PA5155 (Arginine ABC transporter permease protein ArtM) in Pseudomonas aeruginosa

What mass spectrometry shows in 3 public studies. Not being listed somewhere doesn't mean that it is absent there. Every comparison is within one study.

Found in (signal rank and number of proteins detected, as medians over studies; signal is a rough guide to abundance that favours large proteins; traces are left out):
* cultured cells	no. 2300 of 3900 (3 studies, 1300 to 2600)

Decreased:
* Pseudomonas aeruginosa cultured in LB medium to early stationary phase; oxaborole-resistant mutant 7 vs wild type: 1.9× (n=4)
* Pseudomonas aeruginosa cultured in LB medium to early stationary phase; oxaborole-resistant mutant 10 vs wild type: 2.7× (n=4)
* Pseudomonas aeruginosa cultured in LB medium to early stationary phase; oxaborole-resistant mutant 11 vs wild type: 2.7× (n=4)